## Small-molecule profile of liver from young sedentary male C57BL/6 mice (GC-TOF MS)

Liver was taken from young male C57BL/6 mice that served as sedentary controls in a study of how high-intensity interval training and moderate continuous training affect young and old animals over four weeks. Tissue extracts were chemically derivatized and analysed by gas chromatography with time-of-flight mass spectrometry. This method captures small polar metabolites such as sugars, amino acids, organic acids and free fatty acids, but not intact lipids or most cofactors.

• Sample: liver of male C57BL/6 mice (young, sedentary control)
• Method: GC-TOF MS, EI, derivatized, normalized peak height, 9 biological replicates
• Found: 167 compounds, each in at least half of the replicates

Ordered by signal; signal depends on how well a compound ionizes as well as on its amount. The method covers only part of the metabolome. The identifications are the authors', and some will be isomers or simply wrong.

• Maltose
• Mannose
• Pyroglutamic acid
• Stearic acid
• Glycerol
• Alanine
• Leucine
• Cholesterol
• Glucose
• Phosphate
• Lactic acid
• Serine
• Glycine
• Palmitic acid
• Glutamic acid
• Maltotriose
• Isoleucine
• Inosine
• Tyrosine
• Valine
• Pyrophosphate
• Hypoxanthine
• Aspartic acid
• Phenylalanine
• Ribose
• Arabinose
• Proline
• myo-Inositol
• Taurine
• Nicotinamide
• Linoleic acid
• Arachidonic acid
• Ethanolamine
• 2,5-Dihydroxypyrazine
• Tagatose
• Methionine
• Ornithine
• Xanthine
• Threonine
• Glucose 6-phosphate
• Glutamine
• Lysine
• Oleic acid
• Malic acid
• Fructose
• Fumaric acid
• Lactose
• Fructose 6-phosphate
• Methylmalonic acid
• Glutathione
• Ribitol
• Lyxitol
• N-Acetylhexosamine
• Sorbitol
• Creatinine
• Uridine
• Tryptophan
• Uracil
• Ribonic acid
• Aminomalonic acid
• Glucose 1-phosphate
• Cellobiose
• Galacturonic acid
• Heptadecanoic acid
• Linolenic acid
• Citric acid
• 4-Aminobutyric acid
• Glycerol 3-galactoside
• 6-Phosphogluconic acid
• 3-Hydroxybutyric acid
• Fucose
• Asparagine
• Methionine sulfoxide
• Glycerol 3-phosphate
• Xylitol
• MG 18:1
• Inositol 4-phosphate
• Docosahexaenoic acid
• Arachidic acid
• Phosphoethanolamine
• Deoxypentitol
• Benzoic acid
• Cystine
• Lactitol
• Hydroxycarbamic acid
• AMP
• 1,5-Anhydroglucitol
• Xylonic acid
• Arabitol
• beta-Alanine
• Adenosine
• Hexuronic acid
• Lyxose
• Hydrocinnamic acid
• Palmitoleic acid
• Histidine
• 2-Oxobutanoic acid
• Fructose 1-phosphate
• Hexose 6-phosphate
• 2-Aminobutyric acid
• Glycolic acid
• IMP
• Threonic acid
• Glyceric acid
• 2-Aminoadipic acid
• UDP-N-acetylglucosamine
• UDP-glucuronic acid
• Hexitol
• Succinic acid
• beta-Sitosterol
• Erythronic acid
• Myristic acid
• Behenic acid
• Phenylethylamine
• 2-Hydroxyglutaric acid
• Citrulline
• 3,6-Anhydrogalactose
• Glycerol 2-phosphate
• Allantoic acid
• Xanthosine
• Isomaltose
• MG 16:0
• Gluconic acid
• Adipic acid
• Maltotriitol
• Oxalic acid
• MG 18:0
• Xylonolactone
• Hydroxyproline
• Levoglucosan
• Pantothenic acid
• Isoribose
• Galactonic acid
• N-Acetylglutamic acid
• Pseudouridine
• Isothreonic acid
• alpha-Tocopherol
• Dihydrocholesterol
• 5-Aminovaleric acid
• Putrescine
• Gondoic acid
• Sucrose
• 5-Methoxytryptamine
• Cysteine
• Glutaric acid
• 3-Phosphoglyceric acid
• Indoxyl sulfate
• 2-Ketoisocaproic acid
• 4-Hydroxybutyric acid
• Thymidine
• Thymine
• 2-Deoxytetronic acid
• Urea
• Galactose 6-phosphate
• 2-Oxoglutaric acid
• Uric acid
• Indole-3-lactic acid
• Indole-3-propionic acid
• N-Acetylmannosamine
• Pinitol
• Pipecolic acid
• Indole-3-acetic acid
• Cholestenone
• Isocitric acid
• N-Acetyltryptophan
• Aconitic acid
• 2,3-Dihydroxybutanoic acid

Maltose leads the list and maltotriose ranks high, most likely fragments of liver glycogen, which can also be broken down after death. Sugar phosphates such as glucose 6-phosphate and fructose 6-phosphate, along with the purine nucleoside inosine and its product hypoxanthine, are readily detected, as expected for a metabolically active tissue.